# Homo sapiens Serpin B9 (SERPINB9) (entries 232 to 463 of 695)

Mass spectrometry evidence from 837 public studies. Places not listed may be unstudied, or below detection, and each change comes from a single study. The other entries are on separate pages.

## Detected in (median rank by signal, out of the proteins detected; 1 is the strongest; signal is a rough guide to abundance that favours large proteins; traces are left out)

  blood  rank 930 of 2200 (2 studies, 580 to 1300)
  astrocytes  rank 990 of 2400 (1 study)
  OE33 cells  rank 1200 of 3700 (1 study)
  skull bone marrow  rank 1300 of 4300 (1 study)
  HCT116 cells  rank 1500 of 5400 (32 studies, middle half 1100 to 1700)
  A549 cells  rank 1600 of 6300 (27 studies, middle half 1300 to 1800)
  BT-474 cells  rank 1600 of 6100 (3 studies, 1300 to 6200)
  pancreatic neuroendocrine neoplasm  rank 1700 of 7000 (1 study)
  ovarian carcinoma  rank 1400 of 4400 (1 study)
  Huh7 cells  rank 1800 of 7600 (7 studies, 1200 to 4700)
  pancreatic stellate cells  rank 1400 of 4200 (1 study)
  BEAS-2B cells  rank 1500 of 5100 (2 studies, 1300 to 1700)
  right atrium  rank 1500 of 5200 (2 studies, 1300 to 1700)
  OVSAHO cells  rank 1500 of 5000 (1 study)
  rectal cancer  rank 1300 of 4000 (1 study)
  Capan-2 cells  rank 1000 of 2400 (3 studies, 650 to 1400)
  triple-negative breast cancer cells  rank 1000 of 2300 (1 study)
  pancreatic cancer cells  rank 1800 of 7000 (2 studies, 150 to 3400)
  teratoma  rank 1200 of 3400 (1 study)
  kidney  rank 1300 of 3600 (6 studies, 930 to 2200)
  thyroid gland  rank 1400 of 4100 (2 studies, 1000 to 1700)
  glioblastoma  rank 1900 of 8300 (2 studies, 1900 to 2000)
  circulating osteoprogenitor cells  rank 1200 of 2900 (1 study)
  skin  rank 1300 of 3600 (8 studies, middle half 780 to 1600)
  tumor  rank 1700 of 6200 (1 study)
  colorectal tumor  rank 1400 of 4000 (5 studies, 1000 to 1600)
  trigeminal ganglion  rank 1000 of 2300 (1 study)
  Huh7 cells (Homo sapiens with SARS coronavirus)  rank 1800 of 6500 (1 study)
  monocyte-derived dendritic cells  rank 1000 of 2100 (1 study)
  low-grade serous ovarian carcinoma cell lines  rank 1600 of 5500 (1 study)
  iPSC-derived macrophages  rank 1500 of 4500 (4 studies, 470 to 2400)
  brainstem  rank 1400 of 4000 (1 study)
  tear fluid  rank 1300 of 3100 (3 studies, 780 to 2300)
  HepAD38 cells  rank 1500 of 4400 (1 study)
  SUIT-2 cells  rank 1100 of 2500 (1 study)
  adipocytes  rank 1400 of 3700 (2 studies, 1100 to 1700)
  ME-1 cells  rank 1700 of 5800 (1 study)
  HPAF-II cells  rank 1200 of 2700 (3 studies, 630 to 1300)
  gingival crevicular fluid (Homo sapiens with microbial community)  rank 1100 of 2500 (1 study)
  leukemic stem/progenitor cells  rank 2000 of 7800 (1 study)
  vertebra bone marrow  rank 1700 of 5400 (1 study)
  EA.hy926 cells  rank 2000 of 7900 (2 studies, 1300 to 2800)
  gastric tumor stroma  rank 910 of 1500 (1 study)
  AsPC-1 cells  rank 1500 of 4000 (3 studies, 830 to 2400)
  peripheral blood leukemia cells  rank 1800 of 5600 (3 studies, 940 to 2000)
  NCI-H838 cells  rank 1300 of 3100 (1 study)
  ileum  rank 1400 of 3500 (1 study)
  fibroblasts  rank 2000 of 7300 (3 studies, 1300 to 4600)
  cardiac fibroblasts  rank 1300 of 3200 (2 studies, 1000 to 1700)
  blastocyst  rank 1800 of 5800 (1 study)
  fibroblasts (Homo sapiens with Murine respirovirus)  rank 2000 of 7300 (1 study)
  lymph node perfusate  rank 920 of 1500 (1 study)
  colon  rank 1600 of 4400 (6 studies, 540 to 2100)
  olfactory bulb  rank 1400 of 3000 (2 studies)
  thyroid  rank 1100 of 1900 (2 studies, 850 to 1300)
  sputum  rank 1100 of 1800 (2 studies, 640 to 1500)
  hCMEC/D3 cells  rank 1900 of 5500 (2 studies, 1000 to 2700)
  pelvis bone marrow  rank 1900 of 5500 (1 study)
  urinary bladder  rank 1400 of 3100 (2 studies, 660 to 2100)
  prefrontal cortex  rank 1800 of 5100 (2 studies, 1100 to 2500)
  QH cells  rank 1500 of 3500 (1 study)
  HPNE cells  rank 1800 of 4900 (1 study)
  substantia nigra  rank 1800 of 5000 (2 studies, 1600 to 2000)
  RKO cells  rank 2000 of 5900 (7 studies, 910 to 2800)
  meninges  rank 1300 of 2800 (2 studies, 1100 to 1600)
  breast tumor  rank 1600 of 3700 (6 studies, 650 to 2300)
  left atrium  rank 1900 of 5300 (1 study)
  kidney organoids  rank 1600 of 3800 (2 studies, 1000 to 2100)
  infrarenal aorta  rank 1200 of 2300 (1 study)
  vertebra  rank 1900 of 5700 (1 study)
  colorectal adenoma  rank 1900 of 5200 (2 studies, 1800 to 2000)
  liver  rank 1800 of 4800 (16 studies, middle half 1100 to 2200)
  OCI-AML3 cells  rank 1700 of 4300 (3 studies, 1100 to 2400)
  HT-29 cells  rank 2400 of 8300 (4 studies, 2000 to 3300)
  patient-derived tumoroids  rank 2100 of 6600 (1 study)
  stratum corneum  rank 1500 of 3500 (1 study)
  dorsolateral prefrontal cortex  rank 1400 of 2800 (1 study)
  colon mucosa  rank 1700 of 4200 (3 studies, 1700 to 1800)
  BxPC-3 cells  rank 1300 of 2400 (1 study)
  HCT-15 cells  rank 1900 of 5400 (1 study)
  surgical drain fluid  rank 1100 of 1700 (1 study)
  pelvis  rank 2000 of 5400 (1 study)
  left ventricle myocardium  rank 1400 of 2700 (2 studies, 950 to 1800)
  kidney tubular epithelial cells  rank 2600 of 9200 (1 study)
  Kasumi-1 cells  rank 1800 of 4500 (3 studies, 1500 to 3300)
  pancreatic ductal adenocarcinoma xenograft (Homo sapiens with Mus musculus)  rank 1400 of 2800 (1 study)
  metastatic pancreatic ductal adenocarcinoma tumor  rank 2300 of 7000 (1 study)
  peripheral blood AML blasts  rank 2000 of 5500 (1 study)
  A549-ACE2 cells (Homo sapiens with Severe acute respiratory syndrome coronavirus 2)  rank 2100 of 6000 (2 studies, 1600 to 2600)
  A549 cells (Homo sapiens with Severe acute respiratory syndrome coronavirus 2)  rank 1700 of 4100 (4 studies, 1300 to 2100)
  subcutaneous adipose tissue  rank 1900 of 4800 (2 studies, 1700 to 2100)
  carotid artery  rank 1300 of 2200 (1 study)
  exocrine pancreas parenchyma  rank 1400 of 2500 (1 study)
  PSN1 cells  rank 2600 of 8900 (1 study)
  hepatic stellate cells  rank 2200 of 6400 (1 study)
  HFFF2 cells  rank 2300 of 6700 (1 study)
  adrenal medulla  rank 1400 of 2400 (1 study)
  metastatic tumor  rank 1300 of 2100 (1 study)
  iPSC-derived midbrain dopaminergic neurons  rank 2300 of 6800 (2 studies, 1200 to 3500)
  femoral artery  rank 1700 of 3600 (1 study)
  blood neutrophils  rank 1900 of 4300 (5 studies, 1000 to 2700)
  AML cells  rank 2200 of 6000 (3 studies, 1200 to 2700)
  HepG2 cells  rank 2300 of 6400 (18 studies, middle half 1600 to 2800)
  spleen  rank 1600 of 3200 (1 study)
  Huh7 cells (Homo sapiens with MERS coronavirus)  rank 2400 of 6900 (1 study)
  skeletal muscle  rank 1600 of 3200 (7 studies, 330 to 2600)
  bronchial epithelial cells (Homo sapiens with Severe acute respiratory syndrome coronavirus 2)  rank 2100 of 5400 (1 study)
  urothelial tumoroids  rank 1800 of 3800 (1 study)
  HFFF2 cells (Homo sapiens with Human betaherpesvirus 5)  rank 2400 of 6800 (1 study)
  C3A cells  rank 1700 of 3400 (1 study)
  skull  rank 1900 of 4200 (2 studies, 1600 to 2200)
  A549 cells (Homo sapiens with Human adenovirus C serotype 5)  rank 2200 of 5600 (1 study)
  coronary artery smooth muscle cells  rank 1800 of 3600 (2 studies, 1300 to 2300)
  ovary  rank 1400 of 2300 (1 study)
  pheochromocytoma cells  rank 1800 of 3600 (1 study)
  transplanted colon organoids  rank 2400 of 6700 (1 study)
  A549-ACE2 cells  rank 2300 of 6000 (2 studies, 1800 to 2800)
  SCaBER cells  rank 2200 of 5400 (1 study)
  hippocampus  rank 2100 of 4700 (2 studies, 1700 to 2400)
  brain  rank 2100 of 4900 (4 studies, 1300 to 3000)
  bone marrow leukemic blasts  rank 1400 of 2200 (1 study)
  bronchoalveolar lavage fluid  rank 1400 of 2000 (3 studies, 800 to 1700)
  white matter  rank 2500 of 6900 (1 study)
  tumor-associated macrophages  rank 2100 of 4700 (2 studies, 590 to 3600)
  jejunal enteroids  rank 2500 of 6700 (1 study)
  Huh1 cells  rank 2400 of 5900 (2 studies, 2100 to 2600)
  left ventricle  rank 2200 of 5000 (5 studies, 750 to 2600)
  right atrial appendage  rank 1900 of 3900 (1 study)
  kidney cortex  rank 1700 of 3100 (3 studies, 250 to 2200)
  skin organoid epidermis  rank 2600 of 7100 (1 study)
  DLD-1 cells  rank 2700 of 7800 (4 studies, 1900 to 4400)
  exocrine pancreas  rank 2600 of 6700 (1 study)
  A549-ACE2 cells (Homo sapiens with Severe acute respiratory syndrome-related coronavirus)  rank 2400 of 5700 (1 study)
  cultured adipocytes  rank 2400 of 6000 (1 study)
  hippocampal graft (Homo sapiens with Mus musculus)  rank 2800 of 7600 (1 study)
  visceral adipose tissue  rank 1500 of 2400 (2 studies, 1500 to 1600)
  A2780 cells  rank 2500 of 6100 (2 studies, 650 to 4300)
  cerebellum  rank 2000 of 3800 (3 studies, 1700 to 2600)
  occipital artery  rank 2100 of 4200 (1 study)
  neutrophils  rank 1700 of 2900 (3 studies, 1600 to 1800)
  colorectal cancer organoid cells  rank 2200 of 4700 (2 studies, 1800 to 2600)
  NCI-H1975 cells  rank 2900 of 7900 (1 study)
  SNU-423 cells  rank 2600 of 6600 (1 study)
  frontal cortex  rank 2400 of 5500 (2 studies, 2100 to 2600)
  LX-2 cells  rank 2800 of 7300 (2 studies, 1900 to 3600)
  temporal cortex  rank 2200 of 4800 (2 studies, 1200 to 3300)
  temporal artery  rank 2100 of 4200 (1 study)
  heart  rank 2100 of 4200 (3 studies, 1100 to 2500)
  DKFZ-BT66 cells  rank 2500 of 5700 (1 study)
  heart left ventricle  rank 2400 of 5500 (3 studies, 2000 to 2900)
  premotor cortex  rank 2000 of 3700 (1 study)
  kidney tubulointerstitium  rank 2700 of 6800 (1 study)
  bronchial epithelial cells (Homo sapiens with Severe acute respiratory syndrome-related coronavirus)  rank 2500 of 5400 (1 study)
  perirhinal cortex  rank 2400 of 4900 (1 study)
  jejunal mucosa  rank 2700 of 6400 (1 study)
  H1299 cells  rank 3000 of 7500 (2 studies)
  DU145 cells  rank 2700 of 6200 (2 studies, 2600 to 2800)
  cerebral cortex  rank 2600 of 5500 (4 studies, 2000 to 3200)
  CA1 region of hippocampus  rank 2500 of 5300 (1 study)
  peripheral blood leukocytes  rank 2200 of 4100 (1 study)
  THP-1 macrophages  rank 3000 of 7100 (1 study)
  NCI-H2030 cells  rank 2500 of 5000 (1 study)
  HFFF-TERT fibroblasts (Homo sapiens with Human betaherpesvirus 5)  rank 3000 of 7000 (2 studies, 2200 to 3700)
  entorhinal cortex  rank 2500 of 4800 (1 study)
  pancreatic islets  rank 2500 of 4700 (3 studies, 1800 to 2500)
  interventricular septum  rank 2700 of 5400 (1 study)
  myocardium  rank 1900 of 2800 (1 study)
  cardiac microtissue  rank 2100 of 3300 (1 study)
  primary hepatocytes  rank 2700 of 5400 (2 studies, 2400 to 3000)
  HCC1937 cells  rank 2300 of 4100 (1 study)
  iPSC-derived neuronal cells  rank 3200 of 7600 (1 study)
  bile duct  rank 2500 of 4600 (1 study)
  mammary epithelial and breast cancer cell lines  rank 2500 of 4300 (1 study)
  medulloblastoma  rank 3300 of 7700 (2 studies, 3200 to 3400)
  cortical organoids  rank 2800 of 5500 (2 studies, 1900 to 3700)
  medulloblastoma tumor  rank 3500 of 8300 (1 study)
  bronchial epithelial cells  rank 2800 of 5500 (1 study)
  THP-1 macrophages (Homo sapiens with Vaccinia virus)  rank 3300 of 7200 (1 study)
  jejunal enterocytes  rank 3100 of 6200 (1 study)
  colon goblet cells  rank 3300 of 6800 (1 study)
  honeycomb cyst airway  rank 2400 of 3500 (1 study)
  occipital cortex  rank 2500 of 3800 (1 study)
  mesenchymal stem cells  rank 3000 of 5400 (2 studies, 1900 to 4100)
  HEK293 cells  rank 3500 of 7200 (8 studies, middle half 2600 to 3800)
  Ewing sarcoma xenograft tumors (Homo sapiens with Mus musculus)  rank 3100 of 5600 (1 study)
  HEK293A cells  rank 2700 of 4400 (1 study)
  SW620 cells  rank 3400 of 6800 (3 studies, 1600 to 3700)
  SW1463 cells  rank 3900 of 8600 (1 study)
  NCI-H929 cells  rank 3900 of 8500 (1 study)
  synovial fibroblasts  rank 3300 of 6000 (1 study)
  gastric cancer cell lines  rank 3700 of 7500 (1 study)
  dentate gyrus  rank 3000 of 4900 (1 study)
  hepatocytes  rank 2800 of 4500 (1 study)
  Huh7 cells (Homo sapiens with Severe acute respiratory syndrome coronavirus 2)  rank 3300 of 5900 (2 studies, 1800 to 4700)
  prostate  rank 2900 of 4700 (2 studies, 1600 to 4300)
  kidney tubules  rank 3000 of 5000 (1 study)
  mesangial cells  rank 3600 of 6800 (1 study)
  dermal fibroblasts  rank 3400 of 6100 (4 studies, 1700 to 5400)
  tumor pericytes  rank 3300 of 5600 (1 study)
  A431 cells  rank 2900 of 4400 (1 study)
  neural stem cells  rank 4000 of 8400 (2 studies)
  colon organoids  rank 3700 of 6800 (1 study)
  Panc-1 cells  rank 3800 of 7200 (4 studies, 1600 to 4500)
  stem cell-derived islets  rank 3100 of 4700 (1 study)
  liver spheroids  rank 3500 of 5900 (1 study)
  renal proximal tubular epithelial cells (Homo sapiens with BK polyomavirus)  rank 4000 of 7500 (1 study)
  LS180 cells  rank 4800 of 11000 (1 study)
  renal proximal tubular epithelial cells  rank 4100 of 7500 (1 study)
  HFF-1 cells  rank 4100 of 7200 (2 studies, 3600 to 4600)
  MCF-7 cells  rank 4400 of 8000 (3 studies, 1300 to 5200)
  IMR-90 cells  rank 4200 of 7500 (1 study)
  bone marrow mesenchymal stromal cells  rank 3800 of 5800 (1 study)
  HEK293T cells  rank 4500 of 8000 (10 studies, middle half 4000 to 4600)
  Ewing sarcoma cells  rank 4300 of 7300 (1 study)
  HFFF-TERT fibroblasts (Homo sapiens with human cytomegalovirus)  rank 3800 of 5800 (1 study)
  OV231 cells  rank 4300 of 7200 (1 study)
  germinal vesicle oocytes  rank 3900 of 6000 (1 study)
  HFFF-TERT fibroblasts  rank 4200 of 6900 (2 studies, 3000 to 5500)
  H441 cells  rank 4400 of 7600 (1 study)
  2-cell embryo  rank 4000 of 6100 (1 study)
  HFFF-TERT fibroblasts (Homo sapiens with Vaccinia virus)  rank 4400 of 6900 (2 studies, 3200 to 5500)
  OVCAR-8 cells  rank 4300 of 6600 (1 study)
  iPSC-derived neural cells  rank 5000 of 8300 (1 study)
  MCF7 and T47D cells  rank 4800 of 7400 (1 study)
  cultured cancer cells  rank 5400 of 8300 (1 study)
  MM.1S cells  rank 5500 of 8300 (1 study)
  SK-MEL-28 cells  rank 6400 of 11000 (1 study)
  1321N1 cells  rank 7200 of 11000 (1 study)

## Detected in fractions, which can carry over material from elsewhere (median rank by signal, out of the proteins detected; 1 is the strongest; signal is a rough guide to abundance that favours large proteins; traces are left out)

  JEG-3 cells, extracellular vesicles (Homo sapiens with Zika virus)  rank 18 of 1600 (1 study)
  JEG-3 cells, extracellular vesicles  rank 39 of 1600 (1 study)
  activated naive B cells, cytoplasm  rank 45 of 560 (1 study)
  HUVEC, culture medium  rank 180 of 3100 (1 study)